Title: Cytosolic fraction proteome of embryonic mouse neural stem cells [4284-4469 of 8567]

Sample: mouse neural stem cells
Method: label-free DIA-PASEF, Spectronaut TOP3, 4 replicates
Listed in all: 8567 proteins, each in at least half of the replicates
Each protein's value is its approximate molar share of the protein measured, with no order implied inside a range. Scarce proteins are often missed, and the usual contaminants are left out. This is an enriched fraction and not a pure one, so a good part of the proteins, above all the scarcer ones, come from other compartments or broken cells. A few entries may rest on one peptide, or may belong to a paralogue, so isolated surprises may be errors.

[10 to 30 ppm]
Actr5 – Actin-related protein 5; annotated in: nucleus
Ambra1 – Activating molecule in BECN1-regulated autophagy protein 1; annotated in: endoplasmic reticulum and cytoplasm
Ankmy2 – Ankyrin repeat and MYND domain-containing protein 2; annotated in: cell projection and cilium
Ankrd10 – Ankyrin repeat domain-containing protein 10
Ap3b2 – AP-3 complex subunit beta-2; annotated in: cytoplasmic vesicle and clathrin-coated vesicle membrane
Ap3s2 – AP-3 complex subunit sigma-2; annotated in: Golgi and cytoplasmic vesicle membrane
Apc – Adenomatous polyposis coli protein; annotated in: cell junction and adherens junction
Apoo – MICOS complex subunit Mic26; annotated in: mitochondrion and endoplasmic reticulum
Arfgef1 – Brefeldin A-inhibited guanine nucleotide-exchange protein 1; annotated in: cytoplasm and perinuclear region
Arfip2 – Arfaptin-2; annotated in: Golgi
Arhgap33 – Rho GTPase-activating protein 33; annotated in: cell membrane
Arhgdib – Rho GDP-dissociation inhibitor 2; annotated in: cytoplasm and cytosol
Arl15 – ADP-ribosylation factor-like protein 15
Atg2b – Autophagy-related protein 2 homolog B; annotated in: preautophagosomal structure membrane and lipid droplet
Atl1 – Atlastin-1; annotated in: endoplasmic reticulum and Golgi
Atn1 – Atrophin-1; annotated in: cytoplasm and perinuclear region
Bcl2l1 – Bcl-2-like protein 1; annotated in: mitochondrion and nucleus
Brd4 – Bromodomain-containing protein 4; annotated in: nucleus and chromosome
Brms1l – Breast cancer metastasis-suppressor 1-like protein; annotated in: nucleus
Casp2 – Caspase-2
Cbfa2t2 – Protein CBFA2T2; annotated in: nucleus
Ccdc137 – Coiled-coil domain-containing protein 137; annotated in: chromosome
Ccdc174 – Coiled-coil domain-containing protein 174; annotated in: nucleus
Cdk5rap3 – CDK5 regulatory subunit-associated protein 3; annotated in: endoplasmic reticulum and cytoplasm
Cdon – Cell adhesion molecule-related/down-regulated by oncogenes; annotated in: cell membrane
Cdr2l – Cerebellar degeneration-related protein 2-like
Chd1l – Chromodomain-helicase-DNA-binding protein 1-like; annotated in: nucleus and chromosome
Chkb – Choline/ethanolamine kinase
Chmp2b – Charged multivesicular body protein 2b; annotated in: cytoplasm and cytosol
Chuk – Inhibitor of nuclear factor kappa-B kinase subunit alpha; annotated in: cytoplasm and nucleus
Cic – Protein capicua homolog; annotated in: nucleus
Cisd2 – CDGSH iron-sulfur domain-containing protein 2; annotated in: endoplasmic reticulum and mitochondrion
Clip3 – CAP-Gly domain-containing linker protein 3; annotated in: cell membrane and cytoplasm
Cnot6 – CCR4-NOT transcription complex subunit 6; annotated in: cytoplasm and nucleus
Cox20 – Cytochrome c oxidase assembly protein COX20, mitochondrial; annotated in: mitochondrion
Crppa – D-ribitol-5-phosphate cytidylyltransferase; annotated in: cytoplasm and cytosol
Crtc1 – CREB-regulated transcription coactivator 1; annotated in: cytoplasm and nucleus
Cxxc1 – CXXC-type zinc finger protein 1; annotated in: nucleus
Dcaf15 – DDB1- and CUL4-associated factor 15
Ddhd2 – Triacylglycerol hydrolase DDHD2; annotated in: cytoplasm and cytosol
Ddx11 – ATP-dependent DNA helicase DDX11; annotated in: nucleus and nucleolus
Dennd5a – DENN domain-containing protein 5A; annotated in: Golgi
Dnajc10 – DnaJ homolog subfamily C member 10; annotated in: endoplasmic reticulum
Dsn1 – Kinetochore-associated protein DSN1 homolog; annotated in: nucleus and chromosome
Dtwd1 – tRNA-uridine aminocarboxypropyltransferase 1; annotated in: nucleus
Dync2li1 – Cytoplasmic dynein 2 light intermediate chain 1; annotated in: cytoplasm and cell projection
Eif2ak2 – Interferon-induced, double-stranded RNA-activated protein kinase; annotated in: cytoplasm and nucleus
Eif5a2 – Eukaryotic translation initiation factor 5A-2; annotated in: cytoplasm and nucleus
Fbxw11 – F-box/WD repeat-containing protein 11; annotated in: cytoplasm and nucleus
Fundc2 – FUN14 domain-containing protein 2; annotated in: mitochondrion and nucleus
Fuom – Fucose mutarotase
Fyn – Tyrosine-protein kinase Fyn; annotated in: cytoplasm and nucleus
Gabarapl1 – Gamma-aminobutyric acid receptor-associated protein-like 1; annotated in: cytoplasmic vesicle and autophagosome
Gamt – Guanidinoacetate N-methyltransferase; annotated in: cell projection and microvillus
Gca – Grancalcin; annotated in: cytoplasm and cytoplasmic granule membrane
Gcdh – Glutaryl-CoA dehydrogenase, mitochondrial; annotated in: mitochondrion
Gfm2 – Ribosome-releasing factor 2, mitochondrial; annotated in: mitochondrion
Gid4 – Glucose-induced degradation protein 4 homolog
Gja1 – Gap junction alpha-1 protein; annotated in: cell membrane and cell junction
Gng3 – Guanine nucleotide-binding protein G(I)/G(S)/G(O) subunit gamma-3; annotated in: cell membrane
Gopc – Golgi-associated PDZ and coiled-coil motif-containing protein; annotated in: cytoplasm and Golgi
Grm1 – Metabotropic glutamate receptor 1; annotated in: cell membrane and postsynaptic cell membrane
Gspt2 – Eukaryotic peptide chain release factor GTP-binding subunit ERF3B; annotated in: cytoplasm
Hapln1 – Hyaluronan and proteoglycan link protein 1; annotated in: secreted and extracellular space
Hspa13 – Heat shock 70 kDa protein 13; annotated in: microsome and endoplasmic reticulum
Iap – IgE-binding protein
Ikbkg – NF-kappa-B essential modulator; annotated in: cytoplasm and nucleus
Insr – Insulin receptor; annotated in: cell membrane and recycling endosome membrane
Ip6k1 – Inositol hexakisphosphate kinase 1; annotated in: cytoplasm and nucleus
Iqsec1 – IQ motif and SEC7 domain-containing protein 1; annotated in: cytoplasm and nucleus
Jmjd8 – JmjC domain-containing protein 8; annotated in: endoplasmic reticulum and cytoplasm
Jup – Junction plakoglobin; annotated in: cell junction and adherens junction
Kdm8 – Bifunctional peptidase and arginyl-hydroxylase JMJD5; annotated in: nucleus and chromosome
Kgd4 – Alpha-ketoglutarate dehydrogenase component 4; annotated in: mitochondrion
Khdc4 – KH homology domain-containing protein 4; annotated in: nucleus and cytoplasm
Kif22 – Kinesin-like protein KIF22; annotated in: nucleus and cytoplasm
Leng1 – Leukocyte receptor cluster member 1 homolog
Lgmn – Legumain; annotated in: lysosome
Lnx2 – Ligand of Numb protein X 2
Ly6e – Lymphocyte antigen 6E; annotated in: cell membrane
Magi2 – Membrane-associated guanylate kinase, WW and PDZ domain-containing protein 2; annotated in: cytoplasm and late endosome
Map2k5 – Dual specificity mitogen-activated protein kinase kinase 5; annotated in: cytoplasm
Max – Protein max; annotated in: nucleus and cell projection
Mettl23 – Histone-arginine methyltransferase METTL23; annotated in: nucleus and cytoplasm
Mink1 – Misshapen-like kinase 1; annotated in: cytoplasm and postsynaptic density
Mkrn2 – E3 ubiquitin-protein ligase makorin-2; annotated in: cytoplasm and nucleus
Mogs – Mannosyl-oligosaccharide glucosidase; annotated in: endoplasmic reticulum
Mphosph8 – M-phase phosphoprotein 8; annotated in: nucleus and chromosome
Mras – Ras-related protein M-Ras; annotated in: cell membrane
Mrpl2 – Large ribosomal subunit protein uL2m; annotated in: mitochondrion
Mrpl57 – Large ribosomal subunit protein mL63; annotated in: mitochondrion
Mrps31 – Small ribosomal subunit protein mS31; annotated in: mitochondrion
Mutyh – Adenine DNA glycosylase; annotated in: nucleus and mitochondrion
Naa80 – N-alpha-acetyltransferase 80; annotated in: cytoplasm and cytosol
Nadk2 – NAD kinase 2, mitochondrial; annotated in: mitochondrion
Nat2 – Arylamine N-acetyltransferase 2; annotated in: cytoplasm
Ndor1 – NADPH-dependent diflavin oxidoreductase 1; annotated in: cytoplasm and perinuclear region
Ndufaf5 – Arginine-hydroxylase NDUFAF5, mitochondrial; annotated in: mitochondrion
Ndufb2 – NADH dehydrogenase [ubiquinone] 1 beta subcomplex subunit 2, mitochondrial; annotated in: mitochondrion
Ndufb7 – NADH dehydrogenase [ubiquinone] 1 beta subcomplex subunit 7; annotated in: mitochondrion
Nfya – Nuclear transcription factor Y subunit alpha; annotated in: nucleus
Ngly1 – Peptide-N(4)-(N-acetyl-beta-glucosaminyl)asparagine amidase; annotated in: cytoplasm
Nmnat3 – Nicotinamide/nicotinic acid mononucleotide adenylyltransferase 3; annotated in: mitochondrion
Nop10 – H/ACA ribonucleoprotein complex subunit 3; annotated in: nucleus and nucleolus
Nt5dc1 – 5'-nucleotidase domain-containing protein 1
Ntrk3 – NT-3 growth factor receptor; annotated in: membrane
Obi1 – ORC ubiquitin ligase 1; annotated in: chromosome
Osbpl11 – Oxysterol-binding protein-related protein 11; annotated in: late endosome membrane and Golgi
Pdhx – Pyruvate dehydrogenase protein X component, mitochondrial; annotated in: mitochondrion
Phf10 – PHD finger protein 10; annotated in: nucleus
Phlpp1 – PH domain leucine-rich repeat-containing protein phosphatase 1; annotated in: cytoplasm and membrane
Pigx – GPI alpha-1,4-mannosyltransferase I, stabilizing subunit; annotated in: endoplasmic reticulum
Plch2 – 1-phosphatidylinositol 4,5-bisphosphate phosphodiesterase eta-2; annotated in: cytoplasm and cell membrane
Pld3 – 5'-3' exonuclease PLD3; annotated in: endoplasmic reticulum and lysosome
Ppp1r12c – Protein phosphatase 1 regulatory subunit 12C; annotated in: cytoplasm and cytoskeleton
Ppp1r14a – Protein phosphatase 1 regulatory subunit 14A; annotated in: cytoplasm
Prcp – Lysosomal Pro-X carboxypeptidase; annotated in: lysosome
Prkcd – Protein kinase C delta type; annotated in: cytoplasm and perinuclear region
Prmt9 – Protein arginine N-methyltransferase 9; annotated in: cytoplasm
Psmc3ip – Homologous-pairing protein 2 homolog; annotated in: nucleus
Ptprg – Receptor-type tyrosine-protein phosphatase gamma; annotated in: membrane
Pttg1ip – Pituitary tumor-transforming gene 1 protein-interacting protein; annotated in: cell membrane and cytoplasm
Pxk – PX domain-containing protein kinase-like protein; annotated in: cytoplasm and cell membrane
Rab39b – Ras-related protein Rab-39B; annotated in: cell membrane and cytoplasmic vesicle membrane
Rabl3 – Rab-like protein 3
Rbm7 – RNA-binding protein 7; annotated in: nucleus and nucleoplasm
Recql4 – ATP-dependent DNA helicase Q4; annotated in: cytoplasm and nucleus
Reep1 – Receptor expression-enhancing protein 1; annotated in: membrane and mitochondrion
Rgma – Repulsive guidance molecule A; annotated in: cell membrane
Rictor – Rapamycin-insensitive companion of mTOR; annotated in: cell membrane and endoplasmic reticulum
Sars2 – Serine--tRNA ligase, mitochondrial; annotated in: mitochondrion
Sbf2 – Myotubularin-related protein 13; annotated in: cytoplasm and perinuclear region
Sec62 – Translocation protein SEC62; annotated in: endoplasmic reticulum
Selenbp1 – Methanethiol oxidase; annotated in: nucleus and cytoplasm
Serpinb2 – Plasminogen activator inhibitor 2, macrophage; annotated in: cytoplasm and secreted
Sh3glb2 – Endophilin-B2; annotated in: cytoplasm
Siva1 – Apoptosis regulatory protein Siva; annotated in: cytoplasm and nucleus
Ska3 – SKA complex subunit 3; annotated in: cytoplasm and cytoskeleton
Slx4 – Structure-specific endonuclease subunit SLX4; annotated in: nucleus
Smap2 – Stromal membrane-associated protein 2; annotated in: cytoplasm
Snrpd3 – Small nuclear ribonucleoprotein Sm D3; annotated in: cytoplasm and cytosol
Snx30 – Sorting nexin-30; annotated in: early endosome membrane
Sox6 – Transcription factor SOX-6; annotated in: nucleus and cytoplasm
Sp1 – Transcription factor Sp1; annotated in: nucleus and cytoplasm
Spast – Spastin; annotated in: membrane and endoplasmic reticulum
Stard5 – StAR-related lipid transfer protein 5
Stat5b – Signal transducer and activator of transcription 5B; annotated in: cytoplasm and nucleus
Stk11 – Serine/threonine-protein kinase STK11; annotated in: nucleus and cytoplasm
Stmn3 – Stathmin-3; annotated in: Golgi and cell projection
Tbrg1 – Transforming growth factor beta regulator 1; annotated in: nucleus
Tfdp1 – Transcription factor Dp-1; annotated in: nucleus and cytoplasm
Tmem126a – Transmembrane protein 126A; annotated in: mitochondrion
Tmem9 – Proton-transporting V-type ATPase complex assembly regulator TMEM9; annotated in: lysosome and late endosome membrane
Tnip1 – TNFAIP3-interacting protein 1; annotated in: cytoplasm and nucleus
Tpk1 – Thiamine pyrophosphokinase 1
Tpx2 – Targeting protein for Xklp2; annotated in: nucleus and cytoplasm
Trmt44 – Probable tRNA (uracil-O(2)-)-methyltransferase; annotated in: cytoplasm
Trpc4ap – Short transient receptor potential channel 4-associated protein; annotated in: cytoplasm and perinuclear region
Trrap – Transformation/transcription domain-associated protein; annotated in: nucleus
Tsc22d4 – TSC22 domain family protein 4; annotated in: nucleus and cytoplasm
Tsfm – Elongation factor Ts, mitochondrial; annotated in: mitochondrion
Tspyl1 – Testis-specific Y-encoded-like protein 1; annotated in: nucleus and nucleolus
Ttc28 – Tetratricopeptide repeat protein 28; annotated in: cytoplasm and cytoskeleton
Ttc38 – Tetratricopeptide repeat protein 38
Txlng – Gamma-taxilin; annotated in: nucleus and cytoplasm
Ube2q2 – Ubiquitin-conjugating enzyme E2 Q2; annotated in: cytoplasm
Ube3d – E3 ubiquitin-protein ligase E3D; annotated in: cytoplasm
Uhrf1 – E3 ubiquitin-protein ligase UHRF1; annotated in: nucleus
Uprt – Uracil phosphoribosyltransferase homolog; annotated in: cytoplasm and nucleus
Uqcc1 – Ubiquinol-cytochrome c reductase complex assembly factor 1; annotated in: mitochondrion and cytoplasmic vesicle
Uqcr11 – Cytochrome b-c1 complex subunit 10; annotated in: mitochondrion
Usp38 – Ubiquitin carboxyl-terminal hydrolase 38; annotated in: cytoplasm and nucleus
Utp23 – rRNA-processing protein UTP23 homolog; annotated in: nucleus and nucleolus
Vamp7 – Vesicle-associated membrane protein 7; annotated in: cytoplasmic vesicle and secretory vesicle membrane
Wapl – Wings apart-like protein homolog; annotated in: nucleus and chromosome
Wdr13 – WD repeat-containing protein 13; annotated in: nucleus
Wdr35 – WD repeat-containing protein 35; annotated in: cytoplasm and cytoskeleton
Wdr43 – WD repeat-containing protein 43; annotated in: nucleus and nucleolus
Wdr44 – WD repeat-containing protein 44; annotated in: cytoplasm and cytosol
Yars2 – Tyrosine--tRNA ligase, mitochondrial; annotated in: mitochondrion
Yif1b – Protein YIF1B; annotated in: endoplasmic reticulum and Golgi
Yipf5 – Protein YIPF5; annotated in: Golgi and cytoplasmic vesicle
Zbed3 – Zinc finger BED domain-containing protein 3; annotated in: cytoplasm and membrane
Znf260 – Zinc finger protein 260; annotated in: nucleus
Znf574 – Zinc finger protein 574; annotated in: nucleus
Zranb3 – DNA annealing helicase and endonuclease ZRANB3; annotated in: nucleus and chromosome